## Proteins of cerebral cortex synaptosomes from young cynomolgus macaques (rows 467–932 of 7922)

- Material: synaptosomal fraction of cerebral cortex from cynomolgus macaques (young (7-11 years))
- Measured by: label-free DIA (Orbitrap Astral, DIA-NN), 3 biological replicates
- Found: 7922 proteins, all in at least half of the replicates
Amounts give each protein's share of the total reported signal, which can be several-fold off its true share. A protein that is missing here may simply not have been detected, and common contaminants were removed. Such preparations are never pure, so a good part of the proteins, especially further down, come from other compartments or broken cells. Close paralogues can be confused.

SLC12A5 (Solute carrier family 12 member 5): 420 ppm; CCT8 (T-complex protein 1 subunit theta): 420 ppm; SCG2 (Secretogranin-2): 410 ppm; SCRN1 (Secernin 1): 410 ppm; A0A7N9CYG9 (Ig-like domain-containing protein): 410 ppm; TPT1 (Translationally-controlled tumor protein): 410 ppm; IL1R1 (Interleukin 1 receptor type 1): 410 ppm; OTUB1 (Ubiquitin thioesterase): 410 ppm; DLG2 (Discs large MAGUK scaffold protein 2): 410 ppm; NME2 (Nucleoside diphosphate kinase): 410 ppm; PDCD6IP (Programmed cell death 6 interacting protein): 410 ppm; SNX3 (Sorting nexin-3): 410 ppm; PCLO (Piccolo presynaptic cytomatrix protein): 410 ppm; NDUFA10 (NADH dehydrogenase [ubiquinone] 1 alpha subcomplex subunit 10, mitochondrial): 400 ppm; DPYSL4 (Dihydropyrimidinase like 4): 400 ppm; ATP5PB (ATP synthase subunit b): 400 ppm; NUMBL (Numb-like protein): 400 ppm.
BAIAP2 (BAR/IMD domain-containing adapter protein 2): 400 ppm; TPD52L2 (TPD52 like 2): 400 ppm; EPB41L2 (Erythrocyte membrane protein band 4.1 like 2): 400 ppm; GFER (Sulfhydryl oxidase): 400 ppm; ARPC3 (Actin-related protein 2/3 complex subunit 3): 400 ppm; GAP43 (Neuromodulin): 400 ppm; HADHA (enoyl-CoA hydratase): 400 ppm; GPD2 (Glycerol-3-phosphate dehydrogenase, mitochondrial): 390 ppm; PTPRZ1 (protein-tyrosine-phosphatase): 390 ppm; CCT3 (T-complex protein 1 subunit gamma): 390 ppm; NSFL1C (NSFL1 cofactor p47): 390 ppm; FAHD1 (Oxaloacetate decarboxylase, mitochondrial): 390 ppm; NCALD (Neurocalcin-delta): 390 ppm; PIN1 (Peptidyl-prolyl cis-trans isomerase NIMA-interacting 1): 390 ppm; NCDN (Neurochondrin): 390 ppm; DLG1 (Disks large homolog 1): 390 ppm; TPD52 (Tumor protein D52): 390 ppm.
NPTX1 (Neuronal pentraxin 1): 390 ppm; A0A7N9D9J7 (2-iminobutanoate/2-iminopropanoate deaminase): 380 ppm; CACYBP (Calcyclin-binding protein): 380 ppm; APOO (MICOS complex subunit): 380 ppm; DCLK1 (non-specific serine/threonine protein kinase): 380 ppm; SGTB (Small glutamine rich tetratricopeptide repeat co-chaperone beta): 380 ppm; PRDX1 (Peroxiredoxin-1): 380 ppm; A0A2K5U5S1 (calcium/calmodulin-dependent protein kinase): 380 ppm; ATP2A2 (Calcium-transporting ATPase): 380 ppm; PABPC1 (Polyadenylate-binding protein): 380 ppm; CUTA (CutA divalent cation tolerance homolog): 380 ppm; HOMER1 (Homer scaffold protein 1): 380 ppm; NDUFA6 (NADH dehydrogenase [ubiquinone] 1 alpha subcomplex subunit 6): 380 ppm; ELOB (Elongin B): 370 ppm; PTPA (Serine/threonine-protein phosphatase 2A activator): 370 ppm; FLOT1 (Flotillin): 370 ppm; A0A2K5X2K0 (protein-serine/threonine phosphatase): 370 ppm.
MAP4 (Microtubule-associated protein): 370 ppm; GPHN (Gephyrin): 360 ppm; DYNC1LI2 (Cytoplasmic dynein 1 light intermediate chain 2): 360 ppm; ATP6V1F (V-type proton ATPase subunit F): 360 ppm; A0A7N9CR31 (NADH dehydrogenase [ubiquinone] iron-sulfur protein 2, mitochondrial): 360 ppm; A0A2K5UIT1 (Large ribosomal subunit protein uL23): 360 ppm; RAB7A (Ras-related protein Rab-7a): 360 ppm; NUCB1 (Nucleobindin-1): 360 ppm; SLC4A4 (Anion exchange protein): 360 ppm; OLA1 (Obg-like ATPase 1): 360 ppm; ABI2 (Abl interactor 2): 360 ppm; PPP3CB (Serine/threonine-protein phosphatase): 360 ppm; A0A2K5USW4 (Acylphosphatase): 350 ppm; SLC6A1 (Transporter): 350 ppm; A0A2K5VUU1 (Small ribosomal subunit protein eS19): 350 ppm; CCT6A (T-complex protein 1 subunit zeta): 350 ppm; ATP6V1B1 (Vacuolar proton pump subunit B): 350 ppm.
RTN3 (Reticulon): 350 ppm; A0A2K5TNH7 (Myosin light polypeptide 6): 350 ppm; NUDCD3 (NudC domain containing 3): 350 ppm; TGS1 (Trimethylguanosine synthase): 340 ppm; A0A2K5VR40 (Elongation factor 1-alpha): 340 ppm; ANXA11 (Annexin): 340 ppm; BLVRB (Biliverdin reductase B): 340 ppm; A0A2K5U1J3 (Elongation factor 1-beta): 340 ppm; TOMM40 (Mitochondrial import receptor subunit TOM40 homolog): 340 ppm; NDUFA13 (NADH dehydrogenase [ubiquinone] 1 alpha subcomplex subunit 13): 340 ppm; A0A7N9D9S4 (SHSP domain-containing protein): 340 ppm; TSC22D1 (TSC22 domain family protein 1): 340 ppm; PPT1 (Palmitoyl-protein thioesterase 1): 340 ppm; SLC25A22 (Mitochondrial glutamate carrier 1): 340 ppm; GNG2 (Guanine nucleotide-binding protein subunit gamma): 340 ppm; SLC25A5 (ADP/ATP translocase): 340 ppm; EGM_00955 (Nuclear transport factor 2): 340 ppm.
LDHA (L-lactate dehydrogenase A chain): 340 ppm; ATP6V1H (V-type proton ATPase subunit H): 340 ppm; RAD23A (UV excision repair protein RAD23): 330 ppm; NDUFB9 (NADH dehydrogenase [ubiquinone] 1 beta subcomplex subunit 9): 330 ppm; SRSF3 (Macaca fascicularis brain cDNA clone: QflA-18874, similar to human splicing factor, arginine/serine-rich 3 (SFRS3), mRNA, RefSeq: NM_003017.3): 330 ppm; DLGAP1 (DLG associated protein 1): 330 ppm; RPL23 (Large ribosomal subunit protein uL14): 330 ppm; DBNL (Drebrin like): 330 ppm; PTGDS (Prostaglandin-H2 D-isomerase): 330 ppm; PCYT2 (ethanolamine-phosphate cytidylyltransferase): 330 ppm; Ndrg1 (Protein NDRG1): 330 ppm; SYNJ1 (phosphoinositide 5-phosphatase): 320 ppm; DNAJA3 (DnaJ heat shock protein family (Hsp40) member A3): 320 ppm; NAXE (NAD(P)H-hydrate epimerase): 320 ppm; ECI1 (Enoyl-CoA delta isomerase 1): 320 ppm; ADAM22 (ADAM metallopeptidase domain 22): 320 ppm; RBMX (RNA-binding motif protein, X chromosome): 320 ppm.
AGK (Acylglycerol kinase, mitochondrial): 320 ppm; HPCAL1 (Hippocalcin-like protein 1): 320 ppm; RAB14 (Ras-related protein Rab-14): 320 ppm; MTFR1L (Mitochondrial fission regulator): 320 ppm; EEF1A2 (Elongation factor 1-alpha 2): 320 ppm; PGP (Glycerol-3-phosphate phosphatase): 320 ppm; MGST3 (Microsomal glutathione S-transferase 3): 320 ppm; CCT4 (T-complex protein 1 subunit delta): 320 ppm; PPA1 (Inorganic pyrophosphatase): 320 ppm; OLFM1 (Olfactomedin 1): 320 ppm; NFS1 (cysteine desulfurase): 320 ppm; TOLLIP (Toll interacting protein): 320 ppm; GAS7 (Growth arrest specific 7): 320 ppm; OSTF1 (Osteoclast-stimulating factor 1): 320 ppm; CD99L2 (CD99 antigen-like protein 2): 320 ppm; SLC6A17 (Transporter): 310 ppm; ALCAM (CD166 antigen): 310 ppm.
AFG3L2 (AFG3 like matrix AAA peptidase subunit 2): 310 ppm; VBP1 (Prefoldin subunit 3): 310 ppm; A0A2K5UFV6 (Ubiquinone biosynthesis protein): 310 ppm; LGI1 (Leucine-rich glioma-inactivated protein 1): 310 ppm; ABI1 (Abl interactor 1): 310 ppm; PSD3 (Pleckstrin and Sec7 domain containing 3): 310 ppm; RPS6 (Small ribosomal subunit protein eS6): 310 ppm; ARPC2 (Arp2/3 complex 34 kDa subunit): 310 ppm; TLN2 (Talin 2): 310 ppm; PSMA6 (Proteasome subunit alpha type): 310 ppm; PAFAH1B3 (Platelet-activating factor acetylhydrolase IB subunit alpha1): 310 ppm; SH3GLB1 (Endophilin-B1): 310 ppm; A0A2K5VDM2 (Ankyrin-3): 310 ppm; TSFM (Elongation factor Ts, mitochondrial): 300 ppm; ATP6V1C1 (V-type proton ATPase subunit C 1): 300 ppm; MACROD1 (Mono-ADP ribosylhydrolase 1): 300 ppm; HNRNPD (Heterogeneous nuclear ribonucleoprotein D): 300 ppm.
KLC1 (Kinesin light chain): 300 ppm; ST13 (ST13 Hsp70 interacting protein): 300 ppm; MAPRE2 (Microtubule-associated protein RP/EB family member 2): 300 ppm; PFKP (ATP-dependent 6-phosphofructokinase): 300 ppm; SLC25A11 (Mitochondrial 2-oxoglutarate/malate carrier protein): 300 ppm; PSMC5 (26S proteasome regulatory subunit 8): 300 ppm; GANAB (Neutral alpha-glucosidase AB): 300 ppm; MAG (Myelin associated glycoprotein): 300 ppm; H1-2 (H1.2 linker histone, cluster member): 300 ppm; USP5 (Ubiquitin carboxyl-terminal hydrolase): 300 ppm; GABARAPL2 (GABA type A receptor associated protein like 2): 300 ppm; NPM1 (Nucleophosmin): 300 ppm; RANBP1 (RAN binding protein 1): 290 ppm; A0A2K5TPD0 (EF-hand domain-containing protein): 290 ppm; MAPK1 (Mitogen-activated protein kinase): 290 ppm; HNRNPH1 (Heterogeneous nuclear ribonucleoprotein H1): 290 ppm; RPS20 (Small ribosomal subunit protein uS10): 290 ppm.
DNAJA2 (DnaJ heat shock protein family (Hsp40) member A2): 290 ppm; TALDO1 (Transaldolase): 290 ppm; VAPA (Vesicle-associated membrane protein-associated protein A): 290 ppm; G7P346 (40S ribosomal protein S12): 290 ppm; AP1B1 (AP complex subunit beta): 290 ppm; CHCHD3 (Coiled-coil-helix-coiled-coil-helix domain containing 3): 290 ppm; C12orf57 (Protein C10): 290 ppm; PLCB1 (1-phosphatidylinositol 4,5-bisphosphate phosphodiesterase): 290 ppm; NUDC (Nuclear distribution C, dynein complex regulator): 290 ppm; TIMM8A (Mitochondrial import inner membrane translocase subunit): 290 ppm; TOM1L2 (Target of myb1 like 2 membrane trafficking protein): 290 ppm; ASAH1 (Acid ceramidase): 280 ppm; A0A7N9DET8 (Cytochrome c oxidase subunit): 280 ppm; PDIA6 (Protein disulfide-isomerase A6): 280 ppm; GPX1 (Glutathione peroxidase): 280 ppm; CDC37 (Hsp90 co-chaperone Cdc37): 280 ppm; TMEM65 (Transmembrane protein 65): 280 ppm.
SLC6A11 (Solute carrier family 6 member 11): 280 ppm; IGSF21 (Immunoglobin superfamily member 21): 280 ppm; WASF1 (Wiskott-Aldrich syndrome protein family member): 280 ppm; CNDP2 (Cytosolic non-specific dipeptidase): 280 ppm; APMAP (Adipocyte plasma membrane-associated protein): 280 ppm; A0A7N9CNF5 (Complex 1 LYR protein domain-containing protein): 280 ppm; A0A2K5VLP3 (CHCH domain-containing protein): 280 ppm; PTGR3 (Prostaglandin reductase 3): 280 ppm; PFKL (ATP-dependent 6-phosphofructokinase): 280 ppm; RAB6A (RAB6A, member RAS oncogene family): 280 ppm; A0A7N9IDL3 (U2A'/phosphoprotein 32 family A C-terminal domain-containing protein): 280 ppm; LETM1 (Mitochondrial proton/calcium exchanger protein): 270 ppm; LHPP (Phospholysine phosphohistidine inorganic pyrophosphate phosphatase): 270 ppm; A0A7N9CV66 (Small ribosomal subunit protein uS3): 270 ppm; CDH2 (Cadherin-2): 270 ppm; AAK1 (AP2 associated kinase 1): 270 ppm; G7PCA5 (2-iminobutanoate/2-iminopropanoate deaminase): 270 ppm.
MYL12A (Myosin light chain 12A): 270 ppm; RPS25 (40S ribosomal protein S25): 270 ppm, seen in 2 of 3; CAST (Calpastatin): 270 ppm; AIFM1 (Apoptosis inducing factor mitochondria associated 1): 270 ppm; FABP7 (Fatty acid-binding protein, brain): 270 ppm; BCKDHB (3-methyl-2-oxobutanoate dehydrogenase (2-methylpropanoyl-transferring)): 270 ppm; UBE2D3 (Ubiquitin-conjugating enzyme E2 D3): 270 ppm; SORBS1 (Sorbin and SH3 domain containing 1): 270 ppm; SDR39U1 (Short chain dehydrogenase/reductase family 39U member 1): 270 ppm; CAND1 (Cullin-associated NEDD8-dissociated protein 1): 270 ppm; FLOT2 (Flotillin): 270 ppm; CDC42 (Cell division control protein 42 homolog): 270 ppm; RAB5A (Ras-related protein Rab-5A): 270 ppm; ADIRF (Adipogenesis regulatory factor): 270 ppm; PTPRD (protein-tyrosine-phosphatase): 260 ppm; LIN7C (Protein lin-7 homolog): 260 ppm; PURB (Purine rich element binding protein B): 260 ppm.
CSRP1 (Cysteine and glycine-rich protein 1): 260 ppm; ATP8A1 (Phospholipid-transporting ATPase): 260 ppm; MARCKSL1 (MARCKS-related protein): 260 ppm; CMPK1 (nucleoside-diphosphate kinase): 260 ppm; PDXK (Pyridoxal kinase): 260 ppm; VPS26A (Macaca fascicularis brain cDNA clone: QflA-17517, similar to human vacuolar protein sorting 26 (yeast) (VPS26), mRNA, RefSeq: NM_004896.2): 260 ppm; CNTNAP2 (Contactin associated protein 2): 260 ppm; GABRA1 (Gamma-aminobutyric acid receptor subunit alpha-1): 260 ppm; NCK2 (Cytoplasmic protein): 260 ppm; MAT2B (Methionine adenosyltransferase 2 subunit beta): 260 ppm; ARPC5 (Actin-related protein 2/3 complex subunit 5): 260 ppm; CYRIB (CYFIP related Rac1 interactor B): 260 ppm; TOMM70 (Translocase of outer mitochondrial membrane 70): 260 ppm; A0A2K5VI56 (RRM domain-containing protein): 260 ppm; CHL1 (Cell adhesion molecule L1 like): 260 ppm; CA2 (Carbonic anhydrase): 260 ppm; CDH13 (Cadherin 13): 260 ppm.
EEF1G (Elongation factor 1-gamma): 260 ppm; LINGO1 (Leucine-rich repeat and immunoglobulin-like domain-containing nogo receptor-interacting protein 1): 260 ppm; PCBP2 (K Homology domain-containing protein): 260 ppm; SYT12 (Synaptotagmin 12): 260 ppm; PRKAR2B (Protein kinase cAMP-dependent type II regulatory subunit beta): 260 ppm; GNAZ (G protein subunit alpha z): 260 ppm; A0A2K5WMX0 (Uncharacterized protein): 260 ppm; CLIP2 (CAP-Gly domain containing linker protein 2): 250 ppm; RAB6B (RAB6B, member RAS oncogene family): 250 ppm; NDUFB2 (NADH dehydrogenase [ubiquinone] 1 beta subcomplex subunit 2, mitochondrial): 250 ppm; ACTR3 (Actin-related protein 3): 250 ppm; RPS28 (Small ribosomal subunit protein eS28): 250 ppm; GUK1 (Guanylate kinase 1): 250 ppm; NAXD (ATP-dependent (S)-NAD(P)H-hydrate dehydratase): 250 ppm; DNAJC6 (DnaJ heat shock protein family (Hsp40) member C6): 250 ppm; STUB1 (E3 ubiquitin-protein ligase CHIP): 250 ppm; MTDH (Metadherin): 250 ppm.
VAT1L (Vesicle amine transport 1 like): 250 ppm; SYT2 (Synaptotagmin): 250 ppm; PPA2 (inorganic diphosphatase): 250 ppm; CCT7 (T-complex protein 1 subunit eta): 250 ppm; KIF5C (Kinesin-like protein): 250 ppm; DCTN1 (Dynactin subunit 1): 250 ppm; SFXN3 (Sidoreflexin): 240 ppm; AP3B2 (AP-3 complex subunit beta): 240 ppm; CPLX2 (Complexin-2): 240 ppm; RAB1B (Ras-related protein Rab-1B): 240 ppm; PCCB (Propionyl-CoA carboxylase beta chain, mitochondrial): 240 ppm; HRAS (small monomeric GTPase): 240 ppm; CAPS (Calcyphosine): 240 ppm; TTC1 (Tetratricopeptide repeat domain 1): 240 ppm; EGM_01569 (Translationally-controlled tumor protein): 240 ppm; CACNA2D1 (Calcium voltage-gated channel auxiliary subunit alpha2delta 1): 240 ppm; IQGAP3 (IQ motif containing GTPase activating protein 3): 240 ppm.
PSMB6 (Proteasome subunit beta): 240 ppm; ATL1 (Atlastin-1): 240 ppm; I7G4Q2 (Tropomyosin alpha-4 chain): 240 ppm; TNC (Tenascin C): 240 ppm; AKR1A1 (Aldo-keto reductase family 1 member A1): 240 ppm; STRAP (Serine-threonine kinase receptor-associated protein): 240 ppm; ABLIM2 (Actin binding LIM protein family member 2): 240 ppm; GMPS (GMP synthase (glutamine-hydrolyzing)): 240 ppm; CHGB (Secretogranin-1): 240 ppm; APP (Amyloid-beta precursor protein): 240 ppm; PLPP3 (Phospholipid phosphatase 3): 240 ppm; ARF5 (ADP-ribosylation factor): 240 ppm; NUTF2 (Nuclear transport factor 2): 240 ppm; PRKCB (Protein kinase C): 240 ppm; A0A2K5WC29 (NADH dehydrogenase [ubiquinone] 1 alpha subcomplex subunit 11): 240 ppm; CCDC50 (Coiled-coil domain containing 50): 230 ppm; KIAA0513 (KIAA0513): 230 ppm.
RCN2 (Reticulocalbin 2): 230 ppm; LY6H (Lymphocyte antigen 6H): 230 ppm; TRIM3 (RING-type E3 ubiquitin transferase): 230 ppm; HINT3 (Adenosine 5'-monophosphoramidase HINT3): 230 ppm; PSMC3 (Proteasome 26S subunit, ATPase 3): 230 ppm; MRM3 (Mitochondrial rRNA methyltransferase 3): 230 ppm; ATIC (Bifunctional purine biosynthesis protein ATIC): 230 ppm; GNAI1 (Guanine nucleotide-binding protein G(i) subunit alpha-1): 230 ppm; PRKRA (Protein activator of interferon induced protein kinase EIF2AK2): 230 ppm; PCYOX1 (Prenylcysteine oxidase 1): 230 ppm; GNAQ (Guanine nucleotide-binding protein subunit alpha): 230 ppm; HNRNPH2 (Heterogeneous nuclear ribonucleoprotein H2): 230 ppm; A0A2K5X7C3 (NADH dehydrogenase [ubiquinone] 1 beta subcomplex subunit 11, mitochondrial): 230 ppm; MFSD4A (Major facilitator superfamily domain-containing protein 4A): 230 ppm; ETFDH (Electron transfer flavoprotein-ubiquinone oxidoreductase): 230 ppm; STOML2 (Stomatin like 2): 230 ppm; GDAP1 (Ganglioside-induced differentiation-associated protein 1): 230 ppm.
MYADM (Myeloid associated differentiation marker): 230 ppm; UBE2L5 (Ubiquitin conjugating enzyme E2 L5): 230 ppm; GSTM3 (Glutathione S-transferase): 230 ppm; A0A7N9CTZ1 (Phosphoserine aminotransferase): 230 ppm; SGTA (Small glutamine rich tetratricopeptide repeat co-chaperone alpha): 230 ppm; MRPL24 (Large ribosomal subunit protein uL24m): 230 ppm; CD59 (CD59 glycoprotein): 230 ppm; TXNRD2 (thioredoxin-disulfide reductase): 230 ppm; VPS26B (VPS26 retromer complex component B): 230 ppm; DNAJB4 (DnaJ heat shock protein family (Hsp40) member B4): 230 ppm; ACAD9 (Acyl-CoA dehydrogenase family member 9): 230 ppm; MTCH2 (Mitochondrial carrier 2): 230 ppm; A0A2K5UDS4 (Ferritin): 230 ppm; G7PPT4 (Guanine nucleotide-binding protein subunit gamma): 230 ppm; CAMKK2 (Calcium/calmodulin dependent protein kinase kinase 2): 220 ppm; PSMB7 (Proteasome subunit beta): 220 ppm; G3BP2 (G3BP stress granule assembly factor 2): 220 ppm.
RAB18 (Ras-related protein Rab-18): 220 ppm; PTGR2 (Prostaglandin reductase 2): 220 ppm; NIT1 (Nitrilase 1): 220 ppm; EPS15L1 (Epidermal growth factor receptor pathway substrate 15 like 1): 220 ppm; WDR37 (WD repeat-containing protein 37): 220 ppm; HACD3 (Very-long-chain (3R)-3-hydroxyacyl-CoA dehydratase): 220 ppm; A0A7N9CH45 (Thioredoxin): 220 ppm; TMEM30A (Cell cycle control protein 50A): 220 ppm; VAPB (Macaca fascicularis brain cDNA clone: QflA-18917, similar to human VAMP (vesicle-associated membrane protein)-associatedprotein B and C (VAPB), mRNA, RefSeq: NM_004738.3): 220 ppm; TNRC6B (Trinucleotide repeat containing adaptor 6B): 220 ppm; GPRIN1 (G protein regulated inducer of neurite outgrowth 1): 220 ppm; SH3BGRL2 (SH3 domain-binding glutamic acid-rich-like protein): 220 ppm; SEPTIN11 (Septin): 220 ppm; MT3 (Metallothionein-3): 220 ppm; RPL9 (Large ribosomal subunit protein uL6): 220 ppm; WDR47 (WD repeat domain 47): 220 ppm; TBCA (Tubulin-specific chaperone A): 220 ppm.
HSPA13 (Heat shock 70 kDa protein 13): 220 ppm; PA2G4 (Macaca fascicularis brain cDNA clone: QmoA-12039, similar to human proliferation-associated 2G4, 38kDa (PA2G4), mRNA, RefSeq: NM_006191.1): 220 ppm; PYGM (Glycogen phosphorylase, muscle form): 220 ppm; CADPS (Calcium dependent secretion activator): 220 ppm; THTPA (Thiamine-triphosphatase): 220 ppm; ALDH4A1 (Delta-1-pyrroline-5-carboxylate dehydrogenase, mitochondrial): 210 ppm; SYNPR (Synaptoporin): 210 ppm; NIT2 (Omega-amidase NIT2): 210 ppm; PSMA5 (Proteasome subunit alpha type): 210 ppm; AHCYL1 (Adenosylhomocysteinase like 1): 210 ppm; SUGT1 (SGT1 homolog, MIS12 kinetochore complex assembly cochaperone): 210 ppm; AK2 (Adenylate kinase 2, mitochondrial): 210 ppm; NCL (Nucleolin): 210 ppm; MAGI2 (Membrane associated guanylate kinase, WW and PDZ domain containing 2): 210 ppm; SLC2A14 (Solute carrier family 2, facilitated glucose transporter member 3): 210 ppm; TCP1 (T-complex protein 1 subunit alpha): 210 ppm; OPA1 (Dynamin-like GTPase OPA1, mitochondrial): 210 ppm.
AHSA1 (Activator of HSP90 ATPase activity 1): 210 ppm; ISCA2 (Iron-sulfur cluster assembly 2): 210 ppm; ARFGAP1 (ADP ribosylation factor GTPase activating protein 1): 210 ppm; SNX12 (Sorting nexin 12): 210 ppm; AK3 (GTP:AMP phosphotransferase AK3, mitochondrial): 210 ppm; PC (Pyruvate carboxylase): 210 ppm; A0A2K5VT65 (aldehyde dehydrogenase (NAD(+))): 210 ppm; LAP3 (Cytosol aminopeptidase): 210 ppm; BCKDHA (2-oxoisovalerate dehydrogenase subunit alpha, mitochondrial): 210 ppm; A0A2K5WCJ1 (Protein kinase domain-containing protein): 210 ppm; EFHD1 (EF-hand domain-containing protein): 210 ppm; HAPLN1 (Hyaluronan and proteoglycan link protein 1): 210 ppm; PFN2 (Profilin-2): 210 ppm; A0A2K5VB23 (Thioesterase domain-containing protein): 210 ppm; MAT2A (S-adenosylmethionine synthase isoform type-2): 210 ppm; PNPO (pyridoxal 5'-phosphate synthase): 210 ppm; AP2S1 (AP complex subunit sigma): 210 ppm.
DCTN4 (Dynactin subunit 4): 210 ppm; PSMA4 (Proteasome subunit alpha type-4): 210 ppm; A0A2K5WDB1 (PABS domain-containing protein): 210 ppm; ADH5 (S-(hydroxymethyl)glutathione dehydrogenase): 210 ppm; UBQLN1 (Ubiquilin 1): 210 ppm; RUFY3 (RUN and FYVE domain containing 3): 210 ppm; CPE (Carboxypeptidase E): 210 ppm; MANF (Mesencephalic astrocyte derived neurotrophic factor): 210 ppm; ELAVL2 (ELAV-like protein): 210 ppm; CNTN2 (Contactin 2): 210 ppm; ADD3 (Adducin 3): 210 ppm; ACYP2 (Acylphosphatase): 210 ppm; PDAP1 (Casein kinase substrate phosphoprotein PP28 domain-containing protein): 210 ppm; PABPC4 (Polyadenylate-binding protein): 210 ppm; OGT (UDP-N-acetylglucosamine--peptide N-acetylglucosaminyltransferase 110 kDa subunit): 200 ppm; A0A2K5VU85 (ADP-ribosylation factor 4): 200 ppm; WASL (WASP like actin nucleation promoting factor): 200 ppm.
PSMA2 (Proteasome subunit alpha type): 200 ppm; LRP1 (LDL receptor related protein 1): 200 ppm; PSMC4 (26S proteasome regulatory subunit 6B): 200 ppm; LAMTOR3 (Ragulator complex protein LAMTOR3): 200 ppm; NDUFB5 (NADH dehydrogenase [ubiquinone] 1 beta subcomplex subunit 5, mitochondrial): 200 ppm; MYO5A (Myosin VA): 200 ppm; SYNGAP1 (Synaptic Ras GTPase activating protein 1): 200 ppm; HEPACAM (Hepatic and glial cell adhesion molecule): 200 ppm; NIPSNAP1 (Nipsnap homolog 1): 200 ppm; DDX1 (ATP-dependent RNA helicase DDX1): 200 ppm; VPS29 (Vacuolar protein sorting-associated protein 29): 200 ppm; RUVBL1 (RuvB-like helicase): 200 ppm; STX7 (Syntaxin-7): 200 ppm; SERPINI1 (Serpin family I member 1): 200 ppm; DYNC1I2 (Cytoplasmic dynein 1 intermediate chain 2): 200 ppm; BSCL2 (Seipin): 200 ppm; RPLP0 (Large ribosomal subunit protein uL10): 200 ppm.
AMT (Aminomethyltransferase): 200 ppm; SIRT2 (NAD-dependent protein deacetylase sirtuin-2): 200 ppm; MLF2 (Myeloid leukemia factor 2): 200 ppm; SMAP1 (Small ArfGAP 1): 200 ppm; A0A2K5VX92 (Ferritin): 200 ppm; PPEF1 (Serine/threonine-protein phosphatase with EF-hands): 200 ppm; NCEH1 (Neutral cholesterol ester hydrolase 1): 200 ppm; RAD23B (UV excision repair protein RAD23): 200 ppm; CST3 (Cystatin C): 200 ppm; SNTA1 (Syntrophin alpha 1): 200 ppm; CAPZA1 (F-actin-capping protein subunit alpha-1): 200 ppm; CSTB (Cystatin-B): 190 ppm; GNAS (Guanine nucleotide-binding protein G(s) subunit alpha): 190 ppm; PAFAH1B1 (Platelet-activating factor acetylhydrolase IB subunit alpha): 190 ppm; A0A2K5WZF7 (Pyruvate kinase): 190 ppm; SYNCRIP (Synaptotagmin binding cytoplasmic RNA interacting protein): 190 ppm; PRXL2A (Peroxiredoxin-like 2A): 190 ppm.
COA3 (Cytochrome c oxidase assembly factor 3): 190 ppm; NDUFA9 (NADH dehydrogenase [ubiquinone] 1 alpha subcomplex subunit 9, mitochondrial): 190 ppm; ASRGL1 (Isoaspartyl peptidase/L-asparaginase): 190 ppm; A0A7N9C7N3 (Small ribosomal subunit protein eS17): 190 ppm; ROGDI (Protein rogdi homolog): 190 ppm; EWSR1 (EWS RNA binding protein 1): 190 ppm; SIRT5 (NAD-dependent protein deacylase sirtuin-5, mitochondrial): 190 ppm; ACAD8 (Acyl-CoA dehydrogenase family member 8): 190 ppm; GPD1L (Glycerol-3-phosphate dehydrogenase): 190 ppm; ABLIM1 (Actin binding LIM protein 1): 190 ppm; SLC32A1 (Vesicular inhibitory amino acid transporter): 190 ppm; GRIA2 (Glutamate receptor 2): 190 ppm; WBP2 (WW domain binding protein 2): 190 ppm; ACAA1 (Acetyl-CoA acyltransferase 1): 190 ppm; ACTN4 (Alpha-actinin-4): 190 ppm; MRPS23 (Mitochondrial ribosomal protein S23): 190 ppm; CALB2 (Calretinin): 190 ppm.
PHF24 (PHD finger protein 24): 190 ppm; CEP170 (Centrosomal protein 170): 190 ppm; SEPTIN2 (Septin): 190 ppm; NUDT3 (diphosphoinositol-polyphosphate diphosphatase): 190 ppm; G7NVT5 (Cell division control protein 42 homolog): 190 ppm; GLRX5 (Glutaredoxin 5): 190 ppm; A0A2K5TLL7 (60 kDa heat shock protein, mitochondrial): 190 ppm; TBCB (Tubulin folding cofactor B): 190 ppm; SLC17A6 (Solute carrier family 17 member 6): 190 ppm; A0A2K5UEA0 (Large ribosomal subunit protein eL34): 190 ppm; PACS1 (Phosphofurin acidic cluster sorting protein 1): 190 ppm; PPM1H (Protein phosphatase 1H): 190 ppm; PRRT3 (Proline rich transmembrane protein 3): 190 ppm; SLC8A1 (Sodium/calcium exchanger 1): 190 ppm; TFG (Brain cDNA, clone: QccE-18589, similar to human TRK-fused gene (TFG)): 180 ppm; ACTR3B (Actin related protein 3B): 180 ppm; A0A2K5V9T2 (acetyl-CoA C-acetyltransferase): 180 ppm.
SRR (L-serine ammonia-lyase): 180 ppm; AKR1B1 (Aldo-keto reductase family 1 member B1): 180 ppm; LRRC57 (Leucine rich repeat containing 57): 180 ppm; ACLY (ATP-citrate synthase): 180 ppm; SELENBP1 (Methanethiol oxidase): 180 ppm; NDUFB7 (NADH dehydrogenase [ubiquinone] 1 beta subcomplex subunit 7): 180 ppm; SETD7 (Histone-lysine N-methyltransferase SETD7): 180 ppm; FUS (FUS RNA binding protein): 180 ppm; RPSA (Small ribosomal subunit protein uS2): 180 ppm; AARS1 (Alanine--tRNA ligase): 180 ppm; ZFYVE19 (Zinc finger FYVE-type containing 19): 180 ppm; TOMM22 (Mitochondrial import receptor subunit TOM22 homolog): 180 ppm; ME3 (Malic enzyme): 180 ppm; GRIPAP1 (GRIP1 associated protein 1): 180 ppm; NCKAP1 (Nck-associated protein 1): 180 ppm; STMN2 (Stathmin): 180 ppm; BCAS3 (BCAS3 microtubule associated cell migration factor): 180 ppm.
I7G9A1 (Ubiquinone biosynthesis protein): 180 ppm; AHCY (Adenosylhomocysteinase): 180 ppm; DLGAP3 (DLG associated protein 3): 180 ppm; SUCLG2 (Succinate--CoA ligase): 180 ppm; A0A2K5V5X7 (Parathymosin): 180 ppm; GREB1L (GREB1 like retinoic acid receptor coactivator): 180 ppm; PRNP (Major prion protein): 180 ppm.